## Homo sapiens Cytochrome P450 7B1 (CYP7B1) [O75881]

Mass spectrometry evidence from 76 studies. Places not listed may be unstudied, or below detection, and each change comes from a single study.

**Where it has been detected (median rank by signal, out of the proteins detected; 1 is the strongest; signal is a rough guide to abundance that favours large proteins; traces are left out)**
* Merkel cell carcinoma xenograft tumor (Homo sapiens with Mus musculus): no. 2000 of 11000 (1 study)
* OV231 cells: no. 1700 of 7200 (1 study)
* skin tumor: no. 1700 of 6500 (1 study)
* hepatocytes: no. 1700 of 4100 (7 studies, 1500 to 2000)
* HFF cells infected with parasites (Toxoplasma gondii with Homo sapiens): no. 1700 of 4000 (1 study)
* hepatocyte spheroids: no. 1700 of 3700 (1 study)
* heart left ventricle: no. 2200 of 5500 (1 study)
* Ewing sarcoma cells: no. 2500 of 7300 (1 study)
* OVCAR-3 cells: no. 2600 of 7300 (1 study)
* PEO1 cells: no. 2500 of 6300 (1 study)
* synovial membrane: no. 2800 of 7000 (1 study)
* liver: no. 2400 of 5000 (10 studies, middle half 2300 to 3300)
* temporal artery: no. 2300 of 4200 (1 study)
* primary hepatocytes: no. 2600 of 5400 (2 studies, 2400 to 2900)
* kidney: no. 2800 of 5400 (2 studies, 2700 to 3000)
* skin: no. 2900 of 5300 (2 studies, 2500 to 3300)
* exocrine pancreas: no. 3300 of 6700 (1 study)
* thoracic aorta: no. 3300 of 6800 (1 study)
* kidney cortex: no. 3300 of 6200 (1 study)
* Ewing sarcoma xenograft tumors (Homo sapiens with Mus musculus): no. 3200 of 5600 (1 study)
* occipital artery: no. 2800 of 4200 (1 study)
* bile duct: no. 3000 of 4600 (1 study)
* liver spheroids: no. 3400 of 5900 (1 study)
* WaGa cells (Homo sapiens with Merkel cell polyomavirus): no. 2900 of 4200 (1 study)
* pancreatic tumor: no. 4100 of 7600 (1 study)
* pleura: no. 3600 of 5500 (1 study)
* breast tumor: no. 3900 of 6700 (1 study)
* adrenal gland: no. 4000 of 6900 (2 studies, 3100 to 5000)
* head and neck squamous cell carcinoma tumor: no. 4700 of 9200 (1 study)
* COR-L24 cells: no. 4500 of 8500 (1 study)
* exocrine pancreas parenchyma: no. 3800 of 5900 (1 study)
* kidney tubulointerstitium: no. 4100 of 6800 (1 study)
* esophagus: no. 4000 of 6000 (1 study)
* melanoma: no. 4400 of 7300 (1 study)
* medulloblastoma: no. 4500 of 7700 (2 studies, 4100 to 5000)
* HEK293 cells: no. 4500 of 7500 (3 studies, 3600 to 5000)
* induced neurons: no. 4700 of 8100 (2 studies, 2600 to 6800)
* TT cells: no. 4800 of 8100 (1 study)
* white matter: no. 4500 of 6900 (1 study)
* medulloblastoma tumor: no. 5100 of 8300 (1 study)
* articular chondrocytes: no. 4800 of 7200 (1 study)
* KYSE-270 cells: no. 5200 of 8300 (1 study)
* lung: no. 5400 of 8300 (2 studies, 3600 to 7300)
* SK-MEL-2 cells: no. 5500 of 8000 (1 study)
* SH-SY5Y cells: no. 5900 of 9400 (3 studies, 2100 to 6400)
* mobilized peripheral blood CD34+ cells: no. 5600 of 8300 (1 study)
* SK-MEL-28 cells: no. 7200 of 11000 (1 study)

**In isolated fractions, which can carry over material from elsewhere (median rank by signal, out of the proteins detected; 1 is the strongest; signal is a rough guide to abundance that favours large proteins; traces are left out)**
* retinal pigment epithelium, mitochondria-enriched fraction: no. 600 of 4100 (1 study)
* liver, microsomes: no. 910 of 3800 (1 study)

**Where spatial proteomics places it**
* endoplasmic reticulum: U2OS cells

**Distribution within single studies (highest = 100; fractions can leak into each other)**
* HCC1569 cells 100, HCC70 cells 52, HCC1937 cells 46, HCC1187 cells 30, down to LCC2 cells 13
* HCC1143 cells 100, HCC38 cells 62, MDA-MB-157 cells 34, SUM149PT cells 31, down to HCC1419 cells 13
* HCC2157 cells 100, HCC1937 cells 21, MDA-MB-468 cells 17, HCC1599 cells 10, down to MDA-MB-453 cells 5
* hepatocytes 100, Kupffer cells 8, hepatic stellate cells 2
* CCRF-SB cells 100, COG-LL-356h cells 88, P30-OHKUBO cells 56, 697 cells 19, down to MOLT-16 cells 2
* COR-L24 cells 100, TT cells 79, KYSE-270 cells 53, SU.86.86 cells 36

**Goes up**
* normal human dermal fibroblasts cultured in vitro | conversion into adipocyte-like cells vs non-converted fibroblasts | quantified only in Adipocyte-like (n=6)
* embryoid bodies differentiated from human H9 embryonic stem cells vs human H9 embryonic stem cells | embryoid body differentiation vs undifferentiated stem cells | 2.1× (n=3)
* mitoplasts from human HEK293 cells | ATPAF1, ATPAF2 and FMC1 triple knockout vs wild type | 1.6× (n=2)
* H9 human embryonic stem cells differentiating into induced neurons by NGN2 induction | day 1 vs day 0 of neuronal differentiation | 3.9× (n=2)
* H9 human embryonic stem cells differentiating into induced neurons by NGN2 induction | day 2 vs day 0 of neuronal differentiation | 5.1× (n=2)
* H9 human embryonic stem cells differentiating into induced neurons by NGN2 induction | day 4 vs day 0 of neuronal differentiation | 5.8× (n=2)
* H9 human embryonic stem cells differentiating into induced neurons by NGN2 induction | day 6 vs day 0 of neuronal differentiation | 7.2× (n=2); this study has 3 more such comparisons
* fresh-frozen tumour tissue from patients with liver or bile duct cancers | hepatocellular carcinoma vs intrahepatic cholangiocarcinoma on normal liver | 2.8× (n=6)
* human WaGa Merkel cell carcinoma cells | TA shRNA knockdown vs no knockdown, both with doxycycline for 9 days | 1.8× (n=3)

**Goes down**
* adrenal gland tissue from children | adrenocortical tumour vs normal adrenal tissue | 2.1× (n=32)
* surgically resected breast tissue from patients with triple-negative breast cancer | triple-negative breast tumor vs matched adjacent non-tumor tissue | 1.9× (n=9)
* microdissected parenchymal regions of pancreas from pancreatic ductal adenocarcinoma patients | neoplastic parenchyma vs histologically healthy acinar parenchyma | 7.5× (n=9)
* human induced pluripotent stem cells 201B7 vs human dermal fibroblasts HDF1388 in culture | iPSC 201B7 vs parental dermal fibroblasts | quantified only in Fibroblasts (n=3)
* formalin-fixed paraffin-embedded pancreas tissue from people | pancreatoblastoma vs normal | quantified only in normal (n=9)
* formalin-fixed paraffin-embedded pancreas tissue from people | pancreatic ductal adenocarcinoma vs normal | quantified only in normal (n=9)

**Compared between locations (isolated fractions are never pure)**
* cortical brain tissue of healthy adult humans | isolated cerebral vessels vs bulk cortical tissue | 7.4× higher (n=4)
* Homo sapiens | hepatic stellate cells vs hepatocytes | 57× lower (n=3)
* Homo sapiens | liver sinusoidal endothelial cells vs hepatocytes | quantified only in Hepatocytes (n=3)
* Homo sapiens | islets vs exocrine tissue, non-pregnant | 2.4× lower (n=6)